Oxindole-3-acetic acid

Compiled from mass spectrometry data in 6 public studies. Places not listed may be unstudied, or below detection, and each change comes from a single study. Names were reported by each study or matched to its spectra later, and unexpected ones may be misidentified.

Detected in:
feces (Mus musculus) | 2 studies
feces (Homo sapiens) | 1 study
stool (Homo sapiens with Rattus norvegicus) | 1 study
urine (Homo sapiens) | 1 study
cecum (Mus musculus) | 1 study